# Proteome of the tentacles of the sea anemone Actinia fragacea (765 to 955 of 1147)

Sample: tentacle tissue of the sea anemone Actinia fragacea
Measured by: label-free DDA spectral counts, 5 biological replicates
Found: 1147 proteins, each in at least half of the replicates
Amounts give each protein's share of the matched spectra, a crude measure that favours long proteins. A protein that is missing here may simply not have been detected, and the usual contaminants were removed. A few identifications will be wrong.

| rank | symbol | protein id | name | abundance (ppm) |
| --- | --- | --- | --- | --- |
| 765 | LOC116305849 | A0A6P8J0I3 | Uncharacterized protein LOC116305849 | 210 |
| 766 | LOC116306418 | A0A6P8IY05 | Calretinin-like isoform X1 | 210 |
| 767 | LOC116306387 | A0A6P8J2J9 | Fimbrin | 210 |
| 768 | LOC116299016 | A0A6P8ICL2 | Calcium-transporting ATPase | 210 |
| 769 | LOC116303334 | A0A6P8IQN5 | Switch-associated protein 70-like | 210 |
| 770 | LOC116292589 | A0A6P8HHA9 | Calnexin-like | 210 |
| 771 | LOC116304953 | A0A6P8IX46 | DNA polymerase epsilon subunit 3 | 210 |
| 772 | LOC116300762 | A0A6P8IFT4 | Fibrillin-2-like | 210 |
| 773 | LOC116295972 | A0A6P8HTS0 | hydroxymethylbilane synthase | 210 |
| 774 | LOC116305773 | A0A6P8IWU4 | receptor protein-tyrosine kinase | 210 |
| 775 | LOC116307442 | A0A6P8J6P9 | Tetraspanin | 210 |
| 776 | LOC116291164 | A0A6P8HEJ6 | Protein D2-like | 210 |
| 777 | LOC116296668 | A0A6P8HVZ4 | Beta-lactamase-like 1 | 210 |
| 778 | LOC116306814 | A0A6P8IZZ5 | Prosaposin-like | 210 |
| 779 | LOC116288635 | A0A6P8H4P1 | Uncharacterized protein LOC116288635 | 200 |
| 780 | LOC116302321 | A0A6P8IL17 | 15-oxoprostaglandin 13-reductase | 200 |
| 781 | LOC116304721 | A0A6P8IWG2 | Peptidase M20 domain-containing protein 2 | 200 |
| 782 | LOC116300109 | A0A6P8IDZ1 | Glutathione synthetase | 200 |
| 783 | LOC116291322 | A0A6P8HNZ9 | Phosphatidylinositol-binding clathrin assembly protein LAP-like | 200 |
| 784 | LOC116293963 | A0A6P8HXD4 | Uncharacterized protein YMR196W-like isoform X1 | 200 |
| 785 | LOC116287354 | A0A6P8H362 | Small ribosomal subunit protein eS1 | 200 |
| 786 | LOC116300273 | A0A6P8IEY6 | GRB2-associated-binding protein 1-like isoform X1 | 200 |
| 787 | LOC116288769 | A0A6P8H884 | protein-ribulosamine 3-kinase | 200 |
| 788 | LOC116297418 | A0A6P8I8S8 | Large ribosomal subunit protein eL14 | 200 |
| 789 | LOC116305227 | A0A6P8IVF0 | Uncharacterized protein LOC116305227 | 200 |
| 790 | LOC116306573 | A0A6P8J3B7 | Uncharacterized protein LOC116306573 | 200 |
| 791 | LOC116287878 | A0A6P8H226 | Dynein light chain | 200 |
| 792 | LOC116308701 | A0A6P8J5P9 | Uncharacterized protein LOC116308701 | 200 |
| 793 | LOC116289922 | A0A6P8HCC2 | Protein MIX23 | 200 |
| 794 | LOC116290584 | A0A6P8HET2 | Protein-glucosylgalactosylhydroxylysine glucosidase | 200 |
| 795 | LOC116306661 | A0A6P8J550 | Polyamine oxidase 1-like | 200 |
| 796 | LOC116295811 | A0A6P8I3W4 | Coadhesin-like | 200 |
| 797 | LOC116298347 | A0A6P8I421 | Uncharacterized protein LOC116298347 | 200 |
| 798 | LOC116303033 | A0A6P8IN98 | Neural cell adhesion molecule 2-like isoform X1 | 200 |
| 799 | LOC116300823 | A0A6P8IFX5 | Uncharacterized protein LOC116300823 | 200 |
| 800 | LOC116296565 | A0A6P8I637 | Uncharacterized protein LOC116296565 | 200 |
| 801 | LOC116292168 | A0A6P8HHH8 | Microtubule-associated protein futsch-like isoform X1 | 200 |
| 802 | LOC116303842 | A0A6P8ISL5 | peptidylprolyl isomerase | 200 |
| 803 | LOC116293550 | A0A6P8HW98 | Uncharacterized protein LOC116293550 | 200 |
| 804 | LOC116297726 | A0A6P8I247 | Large ribosomal subunit protein uL18 | 200 |
| 805 | LOC116298000 | A0A6P8IBK4 | Uncharacterized protein LOC116298000 | 200 |
| 806 | LOC116308236 | A0A6P8J4C0 | peptidylprolyl isomerase | 200 |
| 807 | LOC116290990 | A0A6P8HMU2 | U6 snRNA-associated Sm-like protein LSm7 | 200 |
| 808 | LOC116306447 | A0A6P8J2T0 | Hornerin-like | 200 |
| 809 | LOC116288783 | A0A6P8H7L8 | Microtubule-associated protein RP/EB family member 1-like | 200 |
| 810 | LOC116295620 | A0A6P8HVI9 | Uncharacterized protein LOC116295620 isoform X2 | 200 |
| 811 | LOC116297793 | A0A6P8IB26 | Uncharacterized protein LOC116297793 | 200 |
| 812 | LOC116306842 | A0A6P8IZ88 | glutathione transferase | 200 |
| 813 | LOC116306201 | A0A6P8J1Y2 | Actin-related protein 3 | 200 |
| 814 | LOC116304659 | A0A6P8ITE9 | Vesicle-associated membrane protein 3-like | 200 |
| 815 | LOC116293457 | A0A6P8HK35 | dihydrofolate reductase | 200 |
| 816 | LOC116290423 | A0A6P8HL25 | Elongation factor 1-delta-like isoform X1 | 200 |
| 817 | LOC116303944 | A0A6P8IT84 | Mitochondrial import inner membrane translocase subunit | 200 |
| 818 | LOC116303415 | A0A6P8IPL5 | Ras-related C3 botulinum toxin substrate 1 | 200 |
| 819 | LOC116288379 | A0A6P8HEM2 | Lipoxygenase homology domain-containing protein 1-like | 200 |
| 820 | LOC116297541 | A0A6P8I287 | Uncharacterized protein LOC116297541 | 200 |
| 821 | LOC116290636 | A0A6P8HEZ4 | Septin | 200 |
| 822 | LOC116304913 | A0A6P8IX02 | 39S ribosomal protein L12, mitochondrial-like | 200 |
| 823 | LOC116292892 | A0A6P8HU01 | Glycine-rich RNA-binding protein 10-like | 200 |
| 824 | LOC116308768 | A0A6P8J5W3 | Hephaestin-like protein isoform X1 | 200 |
| 825 | LOC116307150 | A0A6P8J0X4 | methionine adenosyltransferase | 200 |
| 826 | LOC116306839 | A0A6P8J480 | Copine-3 | 200 |
| 827 | LOC116298962 | A0A6P8I4C0 | Uncharacterized protein LOC116298962 | 200 |
| 828 | LOC116303859 | A0A6P8IQH7 | Cdc42 homolog | 200 |
| 829 | LOC116287372 | A0A6P8H2S9 | Polyadenylate-binding protein | 200 |
| 830 | LOC116286353 | A0A6P8H8C9 | Uncharacterized protein LOC116286353 | 200 |
| 831 | LOC116308308 | A0A6P8J4E8 | Uncharacterized protein LOC116308308 isoform X1 | 200 |
| 832 | LOC116295652 | A0A6P8I3K2 | Uncharacterized protein LOC116295652 | 200 |
| 833 | LOC116305530 | A0A6P8IZG9 | Acidic mammalian chitinase-like | 200 |
| 834 | LOC116298327 | A0A6P8ICA5 | Uncharacterized protein LOC116298327 | 200 |
| 835 | LOC116291949 | A0A6P8HQV9 | Coactosin-like protein | 200 |
| 836 | LOC116298906 | A0A6P8I7V8 | Peflin | 200 |
| 837 | LOC116306337 | A0A6P8J3S5 | Alanine--glyoxylate aminotransferase 2, mitochondrial | 200 |
| 838 | LOC116286953 | A0A6P8GYW7 | Alpha-taxilin-like | 200 |
| 839 | LOC116299667 | A0A6P8IAK3 | Cell wall protein IFF6-like | 200 |
| 840 | LOC116303548 | A0A6P8IQ06 | Upstream activation factor subunit spp27-like | 190 |
| 841 | LOC116288382 | A0A6P8H3S6 | WASH complex subunit 1-like | 190 |
| 842 | LOC116307680 | A0A6P8J1N3 | Acidic mammalian chitinase-like | 190 |
| 843 | LOC116289243 | A0A6P8HHB5 | 50 kDa hatching enzyme-like | 190 |
| 844 | LOC116296620 | A0A6P8HZ06 | NADH dehydrogenase [ubiquinone] flavoprotein 2, mitochondrial-like | 190 |
| 845 | LOC116308419 | A0A6P8J4T2 | Shootin-1-like isoform X1 | 190 |
| 846 | LOC116306146 | A0A6P8J1R1 | Peroxiredoxin-5 | 190 |
| 847 | LOC116291179 | A0A6P8HNG7 | Hatching enzyme-like | 190 |
| 848 | LOC116293850 | A0A6P8HX90 | Large ribosomal subunit protein uL15 | 190 |
| 849 | LOC116301825 | A0A6P8IIX7 | Asparagine synthetase [glutamine-hydrolyzing] | 190 |
| 850 | LOC116286728 | A0A6P8GY31 | D-lactate dehydrogenase (cytochrome) | 190 |
| 851 | LOC116297651 | A0A6P8HZH1 | Glutamic acid-rich protein-like | 180 |
| 852 | LOC116299663 | A0A6P8IDF9 | Uncharacterized protein LOC116299663 | 180 |
| 853 | LOC116293472 | A0A6P8HVU1 | Probable serine/threonine-protein kinase samkC | 180 |
| 854 | LOC116300379 | A0A6P8IF13 | Neurogenic locus notch homolog protein 1-like | 180 |
| 855 | LOC116294198 | A0A6P8HY58 | Translation elongation factor 2-like | 180 |
| 856 | LOC116305971 | A0A6P8IXE8 | Collagen alpha-1(IV) chain-like | 180 |
| 857 | LOC116297379 | A0A6P8I1Q4 | Charged multivesicular body protein 2a-like | 180 |
| 858 | LOC116308082 | A0A6P8J947 | Eukaryotic translation initiation factor 4H | 180 |
| 859 | LOC116304952 | A0A6P8IUJ7 | Peptidyl-prolyl cis-trans isomerase | 180 |
| 860 | LOC116296610 | A0A6P8I709 | Inositol-1-monophosphatase | 180 |
| 861 | LOC116306433 | A0A6P8IYV9 | Dynein assembly factor 1, axonemal-like | 180 |
| 862 | LOC116287220 | A0A6P8HAN4 | Cytoplasmic FMR1-interacting protein | 180 |
| 863 | LOC116287920 | A0A6P8H4W9 | Hypoxia up-regulated protein 1 | 180 |
| 864 | LOC116288837 | A0A6P8HG30 | Protein BOLA2-like | 180 |
| 865 | LOC116306501 | A0A6P8J4K2 | C3 and PZP-like alpha-2-macroglobulin domain-containing protein 8 | 180 |
| 866 | LOC116290140 | A0A6P8HK74 | peptidylprolyl isomerase | 180 |
| 867 | LOC116289813 | A0A6P8H836 | 15-hydroxyprostaglandin dehydrogenase | 180 |
| 868 | LOC116296003 | A0A6P8I4J0 | Uncharacterized protein LOC116296003 | 180 |
| 869 | LOC116299149 | A0A6P8I8S2 | Gamma-glutamyl peptidase 5-like | 180 |
| 870 | LOC116299855 | A0A6P8IEM9 | Polyhomeotic-like protein 2 | 180 |
| 871 | LOC116302895 | A0A6P8IP59 | Lipoxygenase homology domain-containing protein 1-like | 180 |
| 872 | LOC116292888 | A0A6P8HM69 | Heterogeneous nuclear ribonucleoprotein A1-like | 180 |
| 873 | LOC116308816 | A0A6P8JFU1 | Small ubiquitin-related modifier | 180 |
| 874 | LOC116308642 | A0A6P8J5K9 | D-erythrulose reductase-like | 180 |
| 875 | LOC116299050 | A0A6P8ICN3 | Glycine-rich RNA-binding protein 2-like isoform X1 | 180 |
| 876 | LOC116287357 | A0A6P8H0D8 | Uncharacterized protein LOC116287357 | 180 |
| 877 | LOC116299813 | A0A6P8IDL1 | Prolactin-releasing peptide receptor-like | 180 |
| 878 | LOC116307022 | A0A6P8J0N4 | Uncharacterized protein LOC116307022 | 180 |
| 879 | LOC116302021 | A0A6P8IK32 | Uncharacterized protein LOC116302021 isoform X2 | 180 |
| 880 | LOC116294904 | A0A6P8I0P5 | Gephyrin-like | 180 |
| 881 | LOC116304927 | A0A6P8IUH0 | Outer dense fiber protein 2-like | 180 |
| 882 | LOC116302836 | A0A6P8INY6 | Auxilin | 180 |
| 883 | LOC116291709 | A0A6P8HQ28 | ADP-ribosyl cyclase/cyclic ADP-ribose hydrolase-like | 180 |
| 884 | LOC116301682 | A0A6P8IID1 | AP-3 complex subunit delta | 180 |
| 885 | LOC116290564 | A0A6P8HCW6 | Transducin-like enhancer protein 1 isoform X1 | 180 |
| 886 | LOC116289305 | A0A6P8HHK9 | AP-1 complex subunit gamma | 180 |
| 887 | LOC116302536 | A0A6P8IMX4 | Gamma-tubulin complex component | 180 |
| 888 | LOC116292800 | A0A6P8HTV5 | Prominin-1-A-like isoform X1 | 180 |
| 889 | LOC116296149 | A0A6P8I5F4 | E2 ubiquitin-conjugating enzyme | 180 |
| 890 | LOC116289515 | A0A6P8H9U9 | Golgin subfamily A member 5-like | 180 |
| 891 | LOC116304477 | A0A6P8ISC4 | Wiskott-Aldrich syndrome protein family member | 180 |
| 892 | LOC116304268 | A0A6P8IUI2 | Uncharacterized protein LOC116304268 | 180 |
| 893 | LOC116305028 | A0A6P8IUU8 | Uncharacterized protein LOC116305028 | 180 |
| 894 | LOC116293891 | A0A6P8HQ75 | Uncharacterized protein LOC116293891 | 180 |
| 895 | LOC116287571 | A0A6P8HBR3 | Probable RNA polymerase II nuclear localization protein SLC7A6OS | 180 |
| 896 | LOC116289870 | A0A6P8HC14 | Coactosin-like protein | 180 |
| 897 | LOC116303332 | A0A6P8IR16 | Clathrin heavy chain | 180 |
| 898 | LOC116288076 | A0A6P8H2P3 | Regulator of G-protein signaling 22-like | 180 |
| 899 | LOC116306277 | A0A6P8IXM9 | Carbonic anhydrase | 180 |
| 900 | LOC116304746 | A0A6P8IWP2 | Nuclear transport factor 2 | 180 |
| 901 | LOC116298860 | A0A6P8ID84 | Large ribosomal subunit protein eL38 | 180 |
| 902 | LOC116304549 | A0A6P8IVK1 | Adipose-secreted signaling protein | 180 |
| 903 | LOC116290617 | A0A6P8HEW3 | Gelsolin, cytoplasmic-like | 180 |
| 904 | LOC116304728 | A0A6P8ITX6 | Protein LSM14 homolog A-like | 180 |
| 905 | LOC116299628 | A0A6P8I807 | Transport and Golgi organization protein 1 homolog isoform X1 | 180 |
| 906 | LOC116294868 | A0A6P8I0K1 | Collagen alpha-1(I) chain-like | 180 |
| 907 | LOC116303606 | A0A6P8IS24 | Uncharacterized skeletal organic matrix protein 5-like | 180 |
| 908 | LOC116287358 | A0A6P8H366 | Uncharacterized protein LOC116287358 isoform X1 | 180 |
| 909 | LOC116289188 | A0A6P8H9T0 | Endothelial differentiation-related factor 1-like | 180 |
| 910 | LOC116304475 | A0A6P8ISW7 | Malic enzyme | 180 |
| 911 | LOC116288165 | A0A6P8HDY0 | Uncharacterized protein LOC116288165 isoform X1 | 180 |
| 912 | P0DUW9 | P0DUW9 | DELTA-actitoxin-Afr1d | 180 |
| 913 | LOC116306075 | A0A6P8IXW4 | Kelch domain-containing protein 8A-like isoform X1 | 180 |
| 914 | LOC116297774 | A0A6P8I9T8 | Uncharacterized protein LOC116297774 | 180 |
| 915 | LOC116289405 | A0A6P8HHT6 | Histone H3-like | 180 |
| 916 | LOC116286478 | A0A6P8H0E9 | ZP domain-containing protein-like | 180 |
| 917 | LOC116303632 | A0A6P8IPS8 | Transcriptional repressor p66 alpha-like | 180 |
| 918 | LOC116301216 | A0A6P8IH51 | Symplekin-like | 180 |
| 919 | LOC116297031 | A0A6P8I8P1 | N(G),N(G)-dimethylarginine dimethylaminohydrolase 1-like | 180 |
| 920 | LOC116295019 | A0A6P8HQC9 | NPC intracellular cholesterol transporter 2-like | 180 |
| 921 | LOC116302305 | A0A6P8IKW7 | Heterogeneous nuclear ribonucleoprotein R-like | 180 |
| 922 | LOC116290562 | A0A6P8HAJ9 | Zinc finger RNA-binding protein-like | 180 |
| 923 | LOC116295106 | A0A6P8HTF8 | Metalloendopeptidase | 180 |
| 924 | LOC116308881 | A0A6P8J675 | 60S ribosomal protein L10-like | 180 |
| 925 | LOC116305570 | A0A6P8IWA9 | Ubiquitin carboxyl-terminal hydrolase | 180 |
| 926 | LOC116287981 | A0A6P8H2D4 | Uncharacterized protein LOC116287981 | 180 |
| 927 | LOC116302848 | A0A6P8INL5 | Immunoglobulin superfamily member 10-like | 180 |
| 928 | LOC116287402 | A0A6P8H0I0 | A disintegrin and metalloproteinase with thrombospondin motifs adt-2-like | 180 |
| 929 | LOC116288476 | A0A6P8H6L4 | Deleted in malignant brain tumors 1 protein-like | 180 |
| 930 | LOC116294609 | A0A6P8HSD5 | Homer protein homolog 2-like isoform X1 | 180 |
| 931 | LOC116294917 | A0A6P8HSQ0 | Purple acid phosphatase | 180 |
| 932 | LOC116307479 | A0A6P8J1X6 | Actin-related protein 2/3 complex subunit 3 | 180 |
| 933 | LOC116295562 | A0A6P8I367 | Uncharacterized protein LOC116295562 | 180 |
| 934 | LOC116286646 | A0A6P8GZZ4 | Isoleucine--tRNA ligase, cytoplasmic | 170 |
| 935 | LOC116288478 | A0A6P8H454 | Mucin-like protein | 170 |
| 936 | LOC116301000 | A0A6P8IGI1 | Protein-UDP acetylgalactosaminyltransferase 7 | 170 |
| 937 | LOC116296973 | A0A6P8I8H8 | GTP cyclohydrolase 1 feedback regulatory protein | 170 |
| 938 | LOC116292830 | A0A6P8HTM4 | EH domain-binding protein 1-like isoform X1 | 170 |
| 939 | LOC116299979 | A0A6P8IDT1 | Secretory carrier-associated membrane protein | 170 |
| 940 | LOC116286251 | A0A6P8H803 | NAD(P)H-hydrate epimerase | 170 |
| 941 | LOC116302054 | A0A6P8IJM8 | CCR4-NOT transcription complex subunit 3 | 170 |
| 942 | LOC116290885 | A0A6P8HBR9 | Neprilysin-like | 160 |
| 943 | LOC116289244 | A0A6P8HA04 | Ubiquitin carboxyl-terminal hydrolase | 160 |
| 944 | LOC116293519 | A0A6P8HW04 | Histone-binding protein N1/N2-like isoform X1 | 160 |
| 945 | LOC116294142 | A0A6P8HY62 | Hsp90 chaperone protein kinase-targeting subunit | 160 |
| 946 | LOC116299831 | A0A6P8IB19 | Catenin alpha-2-like | 160 |
| 947 | LOC116291958 | A0A6P8HF54 | Uncharacterized protein LOC116291958 | 160 |
| 948 | LOC116301855 | A0A6P8IJF6 | Uncharacterized protein LOC116301855 | 160 |
| 949 | LOC116287637 | A0A6P8H3Z9 | Glyoxylate reductase/hydroxypyruvate reductase | 160 |
| 950 | LOC116303938 | A0A6P8IR53 | Caspase-3-like isoform X1 | 160 |
| 951 | LOC116304253 | A0A6P8ISF7 | RalBP1-associated Eps domain-containing protein 1-like isoform X1 | 160 |
| 952 | LOC116302722 | A0A6P8IM80 | Vesicle transport through interaction with t-SNAREs homolog 1B-like | 150 |
| 953 | LOC116298489 | A0A6P8IBH1 | Branchpoint-bridging protein | 150 |
| 954 | LOC116296175 | A0A6P8HUC3 | Titin-like isoform X1 | 150 |
| 955 | LOC116291026 | A0A6P8HC54 | ADP-ribose pyrophosphatase, mitochondrial-like | 150 |